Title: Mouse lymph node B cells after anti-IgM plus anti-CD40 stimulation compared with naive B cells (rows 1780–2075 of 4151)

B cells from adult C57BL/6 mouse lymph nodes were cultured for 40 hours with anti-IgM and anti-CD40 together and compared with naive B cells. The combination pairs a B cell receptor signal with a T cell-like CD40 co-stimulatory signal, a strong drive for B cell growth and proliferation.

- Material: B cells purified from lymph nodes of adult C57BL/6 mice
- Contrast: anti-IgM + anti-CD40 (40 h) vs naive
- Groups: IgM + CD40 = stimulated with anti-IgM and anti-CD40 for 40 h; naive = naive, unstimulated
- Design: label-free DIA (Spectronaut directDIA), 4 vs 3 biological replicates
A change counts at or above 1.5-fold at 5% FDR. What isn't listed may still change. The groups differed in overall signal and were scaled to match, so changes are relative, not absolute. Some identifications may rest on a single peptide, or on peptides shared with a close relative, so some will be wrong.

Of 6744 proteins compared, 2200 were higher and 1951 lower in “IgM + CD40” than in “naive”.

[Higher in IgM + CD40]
- Ranbp1 (Ran-specific GTPase-activating protein) [3-fold, q=2e-06]
- Ddx21 (Nucleolar RNA helicase 2) [3-fold, q=1e-07]
- Ccs (Copper chaperone for superoxide dismutase) [3-fold, q=0.0002]
- Telo2 (Telomere length regulation protein TEL2 homolog) [3-fold, q=7e-05]
- Znf330 (Zinc finger protein 330) [3-fold, q=0.0002]
- Nop14 (Nucleolar protein 14) [3-fold, q=8e-07]
- Gid8 (Glucose-induced degradation protein 8 homolog) [3-fold, q=2e-06]
- Eif5b (Eukaryotic translation initiation factor 5B) [3-fold, q=7e-08]
- Alkbh7 (Alpha-ketoglutarate-dependent dioxygenase alkB homolog 7, mitochondrial) [3-fold, q=0.003]
- H2-T23 (H-2 class I histocompatibility antigen, D-37 alpha chain) [3-fold, q=1e-06]
- Mrps24 (Small ribosomal subunit protein uS3m) [3-fold, q=7e-06]
- Taf12 (Transcription initiation factor TFIID subunit 12) [3-fold, q=0.001]
- Fam177a1 (Protein FAM177A1) [3-fold, q=0.0004]
- Nfx1 (Transcriptional repressor NF-X1) [3-fold, q=7e-05]
- C1qbp (Complement component 1 Q subcomponent-binding protein, mitochondrial) [3-fold, q=4e-06]
- Nmd3 (60S ribosomal export protein NMD3) [3-fold, q=4e-07]
- Naa16 (N-alpha-acetyltransferase 16, NatA auxiliary subunit) [3-fold, q=0.0001]
- Gtpbp10 (GTP-binding protein 10) [3-fold, q=0.0003]
- Nek6 (Serine/threonine-protein kinase Nek6) [3-fold, q=0.003]
- Kdelr2 (ER lumen protein-retaining receptor 2) [3-fold, q=0.0004]
- Htatip2 (Protein HTATIP2) [3-fold, q=0.0002]
- Gclm (Glutamate--cysteine ligase regulatory subunit) [3-fold, q=4e-05]
- Slc7a6os (Probable RNA polymerase II nuclear localization protein SLC7A6OS) [3-fold, q=8e-06]
- Samd4b (Protein Smaug homolog 2) [3-fold, q=0.0002]
- Rab11fip1 (Rab11 family-interacting protein 1) [3-fold, q=0.003]
- Fmc1 (Protein FMC1 homolog) [3-fold, q=0.001]
- Rpl13 (Large ribosomal subunit protein eL13) [3-fold, q=8e-08]
- Mpc2 (Mitochondrial pyruvate carrier 2) [3-fold, q=0.0001]
- Ube2a (Ubiquitin-conjugating enzyme E2 A) [3-fold, q=4e-05]
- Eif3f (Eukaryotic translation initiation factor 3 subunit F) [2.9-fold, q=5e-08]
- Nudt5 (ADP-sugar pyrophosphatase) [2.9-fold, q=1e-07]
- Aars1 (Alanine--tRNA ligase, cytoplasmic) [2.9-fold, q=3e-07]
- Cd82 (CD82 antigen) [2.9-fold, q=2e-05]
- Lsm12 (Protein LSM12) [2.9-fold, q=2e-06]
- Birc6 (Dual E2 ubiquitin-conjugating enzyme/E3 ubiquitin-protein ligase BIRC6) [2.9-fold, q=5e-07]
- Dcakd (Dephospho-CoA kinase domain-containing protein) [2.9-fold, q=0.0001]
- Sfr1 (Swi5-dependent recombination DNA repair protein 1 homolog) [2.9-fold, q=3e-06]
- Wdr36 (Q3WD repeat domain 36) [2.9-fold, q=1e-07]
- Mrps5 (Small ribosomal subunit protein uS5m) [2.9-fold, q=1e-06]
- Rps28 (Small ribosomal subunit protein eS28) [2.9-fold, q=3e-07]
- Ranbp9 (Ran-binding protein 9) [2.9-fold, q=1e-06]
- Foxj3 (Forkhead box protein J3) [2.9-fold, q=8e-05]
- Eif4e (Eukaryotic translation initiation factor 4E) [2.9-fold, q=3e-06]
- Helz (Probable helicase with zinc finger domain) [2.9-fold, q=0.0004]
- Fbxl6 (F-box/LRR-repeat protein 6) [2.9-fold, q=0.03]
- Nars1 (Asparagine--tRNA ligase, cytoplasmic) [2.9-fold, q=3e-07]
- Adss2 (Adenylosuccinate synthetase isozyme 2) [2.9-fold, q=5e-06]
- Nsd1 (Histone-lysine N-methyltransferase, H3 lysine-36 specific) [2.9-fold, q=1e-05]
- Gtf2e1 (General transcription factor IIE subunit 1) [2.9-fold, q=5e-07]
- Carm1 (Histone-arginine methyltransferase CARM1) [2.9-fold, q=5e-07]
- Crls1 (Cardiolipin synthase (CMP-forming)) [2.9-fold, q=0.003]
- Pcgf6 (Polycomb group RING finger protein 6) [2.9-fold, q=0.0006]
- Mrpl34 (Large ribosomal subunit protein bL34m) [2.9-fold, q=8e-06]
- Eif3g (Eukaryotic translation initiation factor 3 subunit G) [2.9-fold, q=6e-07]
- Zfc3h1 (B2Zinc finger, C3H1-type containing) [2.9-fold, q=3e-06]
- Coa7 (Cytochrome c oxidase assembly factor 7) [2.9-fold, q=4e-06]
- Znf106 (Zinc finger protein 106) [2.9-fold, q=4e-05]
- D17h6s53e (Uncharacterized protein C6orf47 homolog) [2.9-fold, q=0.002]
- Tefm (Transcription elongation factor, mitochondrial) [2.9-fold, q=0.0001]
- Mrps34 (Small ribosomal subunit protein mS34) [2.9-fold, q=8e-06]
- Coq4 (Ubiquinone biosynthesis protein COQ4 homolog, mitochondrial) [2.9-fold, q=3e-05]
- Dtymk (Thymidylate kinase) [2.9-fold, q=3e-07]
- Smarcad1 (SWI/SNF-related matrix-associated actin-dependent regulator of chromatin subfamily A containing DEAD/H box 1) [2.9-fold, q=7e-07]
- Psmg4 (Proteasome assembly chaperone 4) [2.9-fold, q=4e-06]
- Rps3 (Small ribosomal subunit protein uS3) [2.9-fold, q=7e-07]
- Secisbp2 (Selenocysteine insertion sequence-binding protein 2) [2.9-fold, q=2e-05]
- Phax (Phosphorylated adapter RNA export protein) [2.9-fold, q=1e-05]
- Usp32 (Ubiquitin carboxyl-terminal hydrolase 32) [2.9-fold, q=0.002]
- Mrps26 (Small ribosomal subunit protein mS26) [2.9-fold, q=5e-06]
- Ankrd27 (Ankyrin repeat domain-containing protein 27) [2.9-fold, q=3e-05]
- Mrto4 (mRNA turnover protein 4 homolog) [2.9-fold, q=3e-07]
- Mrps22 (Small ribosomal subunit protein mS22) [2.9-fold, q=2e-06]
- Haus2 (HAUS augmin-like complex subunit 2) [2.9-fold, q=0.02]
- Mapk8 (Mitogen-activated protein kinase 8) [2.9-fold, q=0.0001]
- Ptpmt1 (Phosphatidylglycerophosphatase and protein-tyrosine phosphatase 1) [2.9-fold, q=3e-05]
- Rpl31 (Large ribosomal subunit protein eL31) [2.9-fold, q=5e-08]
- Herc2 (E3 ubiquitin-protein ligase HERC2) [2.9-fold, q=0.004]
- Rps6ka1 (Ribosomal protein S6 kinase alpha-1) [2.8-fold, q=4e-05]
- Utp15 (U3 small nucleolar RNA-associated protein 15 homolog) [2.8-fold, q=4e-07]
- Aimp2 (Aminoacyl tRNA synthase complex-interacting multifunctional protein 2) [2.8-fold, q=4e-07]
- Rsl24d1 (Probable ribosome biogenesis protein RLP24) [2.8-fold, q=2e-05]
- Ptcd3 (Small ribosomal subunit protein mS39) [2.8-fold, q=2e-07]
- Arl3 (ADP-ribosylation factor-like protein 3) [2.8-fold, q=3e-05]
- Ppfibp2 (Liprin-beta-2) [2.8-fold, q=0.002]
- Setd3 (Actin-histidine N-methyltransferase) [2.8-fold, q=4e-06]
- Mrpl17 (Large ribosomal subunit protein bL17m) [2.8-fold, q=5e-06]
- Ogfr (Opioid growth factor receptor) [2.8-fold, q=1e-05]
- Zw10 (Centromere/kinetochore protein zw10 homolog) [2.8-fold, q=2e-06]
- Wdr3 (WD repeat-containing protein 3) [2.8-fold, q=3e-07]
- Eif3i (Eukaryotic translation initiation factor 3 subunit I) [2.8-fold, q=9e-08]
- Nsun2 (RNA cytosine C(5)-methyltransferase NSUN2) [2.8-fold, q=5e-06]
- Pes1 (Pescadillo homolog) [2.8-fold, q=7e-08]
- Prmt1 (Protein arginine N-methyltransferase 1) [2.8-fold, q=1e-07]
- Iqcb1 (IQ calmodulin-binding motif-containing protein 1) [2.8-fold, q=0.0003]
- Isyna1 (Inositol-3-phosphate synthase 1) [2.8-fold, q=2e-06]
- Prdx4 (Peroxiredoxin-4) [2.8-fold, q=5e-07]
- Fbxl15 (F-box/LRR-repeat protein 15) [2.8-fold, q=0.005]
- Mrpl45 (Large ribosomal subunit protein mL45) [2.8-fold, q=4e-05]
- Eif4e2 (Eukaryotic translation initiation factor 4E type 2) [2.8-fold, q=7e-06]
- Znf511 (Zinc finger protein 511) [2.8-fold, q=0.009]
- Heatr1 (G3X9HEAT repeat-containing protein 1) [2.8-fold, q=7e-07]
- Rangap1 (Ran GTPase-activating protein 1) [2.8-fold, q=3e-07]
- Ascc3 (Activating signal cointegrator 1 complex subunit 3) [2.8-fold, q=2e-05]
- Mrps7 (Small ribosomal subunit protein uS7m) [2.8-fold, q=1e-06]
- Cdk2 (Cyclin-dependent kinase 2) [2.8-fold, q=4e-07]
- Rnf126 (E3 ubiquitin-protein ligase RNF126) [2.8-fold, q=2e-05]
- Tuba1b (Tubulin alpha-1B chain) [2.8-fold, q=9e-07]
- Cinp (Cyclin-dependent kinase 2-interacting protein) [2.8-fold, q=0.02]
- Aldoc (Fructose-bisphosphate aldolase C) [2.8-fold, q=8e-07]
- Eif3b (Eukaryotic translation initiation factor 3 subunit B) [2.8-fold, q=2e-07]
- Eef1a1 (Elongation factor 1-alpha 1) [2.8-fold, q=3e-07]
- Nvl (Nuclear valosin-containing protein-like) [2.8-fold, q=9e-07]
- Trdmt1 (tRNA (cytosine(38)-C(5))-methyltransferase) [2.8-fold, q=0.001]
- Polr2d (DNA-directed RNA polymerase II subunit RPB4) [2.8-fold, q=6e-06]
- Zbp1 (Z-DNA-binding protein 1) [2.8-fold, q=0.0001]
- Eif2s1 (Eukaryotic translation initiation factor 2 subunit 1) [2.8-fold, q=3e-07]
- Polr3d (DNA-directed RNA polymerase III subunit RPC4) [2.8-fold, q=3e-05]
- Taf1b (TATA box-binding protein-associated factor RNA polymerase I subunit B) [2.8-fold, q=3e-05]
- Mybbp1a (Myb-binding protein 1A) [2.8-fold, q=3e-07]
- Irf8 (Interferon regulatory factor 8) [2.8-fold, q=6e-06]
- Ndufaf1 (Complex I intermediate-associated protein 30, mitochondrial) [2.8-fold, q=3e-05]
- Pecr (Peroxisomal trans-2-enoyl-CoA reductase) [2.8-fold, q=2e-05]
- Ptma (Prothymosin alpha) [2.8-fold, q=6e-06]
- Mrfap1 (MORF4 family-associated protein 1) [2.8-fold, q=6e-05]
- L3mbtl2 (Lethal(3)malignant brain tumor-like protein 2) [2.8-fold, q=2e-05]
- Mrpl53 (Large ribosomal subunit protein mL53) [2.8-fold, q=0.0001]
- Mrpl1 (Large ribosomal subunit protein uL1m) [2.8-fold, q=5e-06]
- Gars1 (Glycine--tRNA ligase) [2.7-fold, q=6e-07]
- Peak1 (Inactive tyrosine-protein kinase PEAK1) [2.7-fold, q=0.0001]
- Chchd7 (Coiled-coil-helix-coiled-coil-helix domain-containing protein 7) [2.7-fold, q=0.002]
- Snx11 (Sorting nexin-11) [2.7-fold, q=0.0005]
- Maco1 (Macoilin) [2.7-fold, q=0.02]
- Clptm1 (Putative lipid scramblase CLPTM1) [2.7-fold, q=6e-07]
- Rpl12 (Large ribosomal subunit protein uL11) [2.7-fold, q=2e-07]
- Pwp2 (Periodic tryptophan protein 2 homolog) [2.7-fold, q=3e-07]
- Eif2b3 (B1Eukaryotic translation initiation factor 2B, subunit 3) [2.7-fold, q=4e-07]
- Mlh1 (DNA mismatch repair protein Mlh1) [2.7-fold, q=4e-06]
- Aldh18a1 (Delta-1-pyrroline-5-carboxylate synthase) [2.7-fold, q=1e-07]
- Rpl11 (Large ribosomal subunit protein uL5) [2.7-fold, q=1e-06]
- Eya3 (Protein phosphatase EYA3) [2.7-fold, q=1e-05]
- Sdad1 (Protein SDA1 homolog) [2.7-fold, q=1e-06]
- Commd6 (COMM domain-containing protein 6) [2.7-fold, q=5e-05]
- Eif2b4 (Translation initiation factor eIF2B subunit delta) [2.7-fold, q=4e-07]
- Pus7 (Pseudouridylate synthase 7 homolog) [2.7-fold, q=5e-05]
- Mat2a (S-adenosylmethionine synthase isoform type-2) [2.7-fold, q=9e-06]
- Wdr90 (WD repeat-containing protein 90) [2.7-fold, q=0.0005]
- Impdh1 (Inosine-5'-monophosphate dehydrogenase 1) [2.7-fold, q=5e-05]
- Eef1e1 (Eukaryotic translation elongation factor 1 epsilon-1) [2.7-fold, q=8e-06]

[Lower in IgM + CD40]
- Themis2 (Protein THEMIS2) [2.9-fold, q=3e-06]
- Cdkn2aip (CDKN2A-interacting protein) [2.9-fold, q=2e-07]
- Epc1 (Enhancer of polycomb homolog 1) [2.9-fold, q=3e-05]
- Ipo13 (Importin-13) [2.9-fold, q=0.0002]
- Mtss1 (Protein MTSS 1) [2.9-fold, q=9e-06]
- Wdr47 (WD repeat-containing protein 47) [2.9-fold, q=0.006]
- B3gat3 (Galactosylgalactosylxylosylprotein 3-beta-glucuronosyltransferase 3) [2.9-fold, q=0.0006]
- Wrap73 (WD repeat-containing protein WRAP73) [2.9-fold, q=0.001]
- Tmx3 (Protein disulfide-isomerase TMX3) [2.9-fold, q=2e-06]
- Lemd2 (LEM domain-containing protein 2) [2.9-fold, q=0.002]
- Chmp1b1 (Charged multivesicular body protein 1B1) [2.9-fold, q=4e-06]
- Sgpp1 (Sphingosine-1-phosphate phosphatase 1) [2.9-fold, q=2e-05]
- Nr2c2 (Nuclear receptor subfamily 2 group C member 2) [2.9-fold, q=7e-07]
- Cst3 (Cystatin-C) [2.9-fold, q=1e-05]
- Tbc1d9b (TBC1 domain family member 9B) [2.9-fold, q=1e-05]
- Map2k5 (Dual specificity mitogen-activated protein kinase kinase 5) [2.9-fold, q=0.001]
- Top2b (DNA topoisomerase 2-beta) [2.9-fold, q=6e-08]
- Sptbn1 (Spectrin beta chain, non-erythrocytic 1) [2.9-fold, q=4e-08]
- Agpat3 (1-acyl-sn-glycerol-3-phosphate acyltransferase gamma) [2.9-fold, q=4e-06]
- Mtfr1l (Mitochondrial fission regulator 1-like) [2.9-fold, q=4e-05]
- Synj1 (Synaptojanin-1) [2.9-fold, q=1e-05]
- Znf451 (E3 SUMO-protein ligase ZNF451) [2.9-fold, q=0.0006]
- Snx15 (Sorting nexin-15) [2.9-fold, q=0.02]
- Gimap4 (GTPase IMAP family member 4) [2.9-fold, q=2e-06]
- Dcp1b (mRNA-decapping enzyme 1B) [2.9-fold, q=0.006]
- Anxa11 (Annexin A11) [2.9-fold, q=7e-08]
- Iglc2 (Ig lambda-2 chain C region) [2.9-fold, q=0.001]
- Ebf1 (Transcription factor COE1) [2.9-fold, q=1e-06]
- Gatd1 (Glutamine amidotransferase-like class 1 domain-containing protein 1) [2.9-fold, q=5e-05]
- Znf592 (Zinc finger protein 592) [2.9-fold, q=9e-06]
- Axin1 (Axin-1) [2.9-fold, q=0.006]
- Trabd (TraB domain-containing protein) [2.9-fold, q=3e-06]
- Vezf1 (Q5Vascular endothelial zinc finger 1) [2.8-fold, q=8e-05]
- Nedd4l (E3 ubiquitin-protein ligase NEDD4-like) [2.8-fold, q=0.001]
- Hacd2 (Very-long-chain (3R)-3-hydroxyacyl-CoA dehydratase 2) [2.8-fold, q=0.0001]
- Nr3c1 (Glucocorticoid receptor) [2.8-fold, q=6e-06]
- Nagk (N-acetyl-D-glucosamine kinase) [2.8-fold, q=0.0009]
- Ighv1-69 (A0A075B5Immunoglobulin heavy variable 1-69) [2.8-fold, q=0.0001]
- Ca2 (Carbonic anhydrase 2) [2.8-fold, q=1e-05]
- Card11 (Caspase recruitment domain-containing protein 11) [2.8-fold, q=2e-06]
- Inpp5d (Phosphatidylinositol 3,4,5-trisphosphate 5-phosphatase 1) [2.8-fold, q=5e-07]
- Dennd1b (DENN domain-containing protein 1B) [2.8-fold, q=0.002]
- Cpne1 (Copine-1) [2.8-fold, q=7e-07]
- Sntb2 (Beta-2-syntrophin) [2.8-fold, q=0.02]
- Pip4k2a (Phosphatidylinositol 5-phosphate 4-kinase type-2 alpha) [2.8-fold, q=2e-06]
- Sh3bp1 (SH3 domain-binding protein 1) [2.8-fold, q=7e-07]
- Cntrl (Centriolin) [2.8-fold, q=4e-07]
- Rras (Ras-related protein R-Ras) [2.8-fold, q=0.003]
- Oxr1 (Oxidation resistance protein 1) [2.8-fold, q=0.0001]
- Gstp1 (Glutathione S-transferase P 1) [2.8-fold, q=2e-06]
- Ago2 (Protein argonaute-2) [2.8-fold, q=5e-06]
- Srek1ip1 (Protein SREK1IP1) [2.8-fold, q=0.01]
- RtcA (RNA 3'-terminal phosphate cyclase) [2.8-fold, q=2e-06]
- P18528 (Ig heavy chain V region 6.96) [2.8-fold, q=4e-05]
- Mcrs1 (Microspherule protein 1) [2.8-fold, q=0.0001]
- Prkrip1 (PRKR-interacting protein 1) [2.8-fold, q=0.004]
- Tsc22d4 (TSC22 domain family protein 4) [2.8-fold, q=5e-06]
- Mideas (E9Q2Mitotic deacetylase associated SANT domain protein) [2.8-fold, q=0.01]
- Aldh2 (Aldehyde dehydrogenase, mitochondrial) [2.8-fold, q=7e-08]
- Sptan1 (Spectrin alpha chain, non-erythrocytic 1) [2.8-fold, q=4e-08]
- Mical1 ([F-actin]-monooxygenase MICAL1) [2.8-fold, q=2e-06]
- Pck2 (Phosphoenolpyruvate carboxykinase [GTP], mitochondrial) [2.8-fold, q=4e-07]
- Hhex (Hematopoietically-expressed homeobox protein Hhex) [2.8-fold, q=0.006]
- Slamf1 (Signaling lymphocytic activation molecule) [2.8-fold, q=0.001]
- Prex1 (Phosphatidylinositol 3,4,5-trisphosphate-dependent Rac exchanger 1 protein) [2.8-fold, q=0.0001]
- Znf48 (Zinc finger protein 48) [2.8-fold, q=0.0002]
- Gmeb2 (Glucocorticoid modulatory element-binding protein 2) [2.8-fold, q=5e-06]
- Abcb10 (ATP-binding cassette sub-family B member 10, mitochondrial) [2.8-fold, q=0.003]
- Btla (B- and T-lymphocyte attenuator) [2.8-fold, q=3e-06]
- Pcnx3 (Pecanex-like protein 3) [2.8-fold, q=0.03]
- Phf12 (PHD finger protein 12) [2.8-fold, q=8e-05]
- Amdhd2 (N-acetylglucosamine-6-phosphate deacetylase) [2.8-fold, q=0.004]
- Chid1 (Chitinase domain-containing protein 1) [2.8-fold, q=0.003]
- Tom1 (Target of Myb1 membrane trafficking protein) [2.8-fold, q=2e-05]
- Tprkb (EKC/KEOPS complex subunit Tprkb) [2.8-fold, q=0.0001]
- Ptprcap (Protein tyrosine phosphatase receptor type C-associated protein) [2.8-fold, q=0.0001]
- Ahnak (E9AHNAK nucleoprotein (desmoyokin)) [2.8-fold, q=0.0002]
- Epn1 (Epsin-1) [2.8-fold, q=2e-05]
- Prkar1a (cAMP-dependent protein kinase type I-alpha regulatory subunit) [2.7-fold, q=3e-06]
- Foxn3 (Forkhead box protein N3) [2.7-fold, q=0.01]
- Mapk14 (Mitogen-activated protein kinase 14) [2.7-fold, q=2e-06]
- Plec (Plectin) [2.7-fold, q=1e-06]
- Taf4 (E9TATA-box binding protein associated factor 4) [2.7-fold, q=0.0001]
- Prkacb (cAMP-dependent protein kinase catalytic subunit beta) [2.7-fold, q=1e-06]
- Sri (Sorcin) [2.7-fold, q=5e-07]
- Lrch4 (Leucine-rich repeat and calponin homology domain-containing protein 4) [2.7-fold, q=1e-06]
- Dapp1 (Dual adapter for phosphotyrosine and 3-phosphotyrosine and 3-phosphoinositide) [2.7-fold, q=4e-05]
- Nrf1 (Nuclear respiratory factor 1) [2.7-fold, q=6e-07]
- Rac2 (Ras-related C3 botulinum toxin substrate 2) [2.7-fold, q=3e-05]
- Macrod1 (ADP-ribose glycohydrolase MACROD1) [2.7-fold, q=4e-05]
- Ngly1 (Peptide-N(4)-(N-acetyl-beta-glucosaminyl)asparagine amidase) [2.7-fold, q=0.0002]
- Vkorc1 (Vitamin K epoxide reductase complex subunit 1) [2.7-fold, q=0.0001]
- Xaf1 (XIAP-associated factor 1) [2.7-fold, q=0.001]
- Cript (Cysteine-rich PDZ-binding protein) [2.7-fold, q=3e-06]
- Slc25a11 (Mitochondrial 2-oxoglutarate/malate carrier protein) [2.7-fold, q=5e-07]
- Vps72 (Vacuolar protein sorting-associated protein 72 homolog) [2.7-fold, q=0.0008]
- Atp1b1 (Sodium/potassium-transporting ATPase subunit beta-1) [2.7-fold, q=0.006]
- Ptp4a3 (Protein tyrosine phosphatase type IVA 3) [2.7-fold, q=0.01]
- Park7 (Parkinson disease protein 7 homolog) [2.7-fold, q=2e-07]
- Ptpre (Receptor-type tyrosine-protein phosphatase epsilon) [2.7-fold, q=0.001]
- Ulk3 (Serine/threonine-protein kinase ULK3) [2.7-fold, q=0.0001]
- Tbc1d20 (TBC1 domain family member 20) [2.7-fold, q=0.0005]
- Inpp5f (Phosphatidylinositide phosphatase SAC2) [2.7-fold, q=2e-05]
- Dis3l (DIS3-like exonuclease 1) [2.7-fold, q=0.0004]
- Actr3b (Actin-related protein 3B) [2.7-fold, q=0.04]
- Adcy7 (Adenylate cyclase type 7) [2.7-fold, q=0.003]
- P01631 (Ig kappa chain V-II region 26-10) [2.7-fold, q=0.001]
- C2cd2l (Phospholipid transfer protein C2CD2L) [2.7-fold, q=0.01]
- Lgmn (Legumain) [2.7-fold, q=0.0001]
- Nt5c (5'(3')-deoxyribonucleotidase, cytosolic type) [2.7-fold, q=5e-07]
- Camk2b (Calcium/calmodulin-dependent protein kinase type II subunit beta) [2.7-fold, q=0.001]
- Surf4 (Surfeit locus protein 4) [2.7-fold, q=0.0004]
- Pik3cd (Phosphatidylinositol 4,5-bisphosphate 3-kinase catalytic subunit delta isoform) [2.7-fold, q=2e-05]
- Crot (Peroxisomal carnitine O-octanoyltransferase) [2.7-fold, q=0.001]
- Nat2 (Arylamine N-acetyltransferase 2) [2.7-fold, q=3e-06]
- Arpc3 (Actin-related protein 2/3 complex subunit 3) [2.7-fold, q=1e-07]
- Ppp3ca (Protein phosphatase 3 catalytic subunit alpha) [2.6-fold, q=2e-07]
- Sypl1 (Synaptophysin-like protein 1) [2.6-fold, q=1e-05]
- Mtmr3 (Phosphatidylinositol-3,5-bisphosphate 3-phosphatase MTMR3) [2.6-fold, q=3e-06]
- Rac1 (Ras-related C3 botulinum toxin substrate 1) [2.6-fold, q=8e-07]
- Prkaa1 (5'-AMP-activated protein kinase catalytic subunit alpha-1) [2.6-fold, q=3e-06]
- Clec16a (Protein CLEC16A) [2.6-fold, q=0.01]
- Smarcc2 (SWI/SNF complex subunit SMARCC2) [2.6-fold, q=3e-05]
- Fbxo22 (F-box only protein 22) [2.6-fold, q=9e-06]
- Madd (MAP kinase-activating death domain protein) [2.6-fold, q=0.0002]
- Mef2c (Myocyte-specific enhancer factor 2C) [2.6-fold, q=6e-05]
- Gdi1 (Rab GDP dissociation inhibitor alpha) [2.6-fold, q=5e-07]
- Napg (Gamma-soluble NSF attachment protein) [2.6-fold, q=2e-06]
- Fbxo7 (F-box only protein 7) [2.6-fold, q=0.0003]
- Hint2 (Adenosine 5'-monophosphoramidase HINT2) [2.6-fold, q=0.001]
- Leprot (Leptin receptor gene-related protein) [2.6-fold, q=0.001]
- Uck1 (Uridine-cytidine kinase 1) [2.6-fold, q=1e-06]
- Iba57 (Iron-sulfur cluster assembly factor IBA57, mitochondrial) [2.6-fold, q=3e-05]
- Ears2 (Nondiscriminating glutamyl-tRNA synthetase EARS2, mitochondrial) [2.6-fold, q=9e-05]
- Hnrnph2 (Heterogeneous nuclear ribonucleoprotein H2) [2.6-fold, q=6e-05]
- Oas1a (2'-5'-oligoadenylate synthase 1A) [2.6-fold, q=0.0003]
- Becn1 (Beclin-1) [2.6-fold, q=0.003]
- Naxe (NAD(P)H-hydrate epimerase) [2.6-fold, q=4e-06]
- Glrx (Glutaredoxin-1) [2.6-fold, q=2e-05]
- Akap10 (A-kinase anchor protein 10, mitochondrial) [2.6-fold, q=0.0005]
- P01665 (Ig kappa chain V-III region PC 7043) [2.6-fold, q=0.0004]
- Cd47 (Leukocyte surface antigen CD47) [2.6-fold, q=0.0001]
- Tbc1d13 (TBC1 domain family member 13) [2.6-fold, q=4e-06]
- Dbnl (Drebrin-like protein) [2.6-fold, q=1e-06]
- Ctcf (Transcriptional repressor CTCF) [2.6-fold, q=5e-07]
- Ggps1 (Geranylgeranyl pyrophosphate synthase) [2.6-fold, q=0.0002]
- Fhod1 (FH1/FH2 domain-containing protein 1) [2.6-fold, q=8e-06]
- Cmtm7 (CKLF-like MARVEL transmembrane domain-containing protein 7) [2.6-fold, q=0.0001]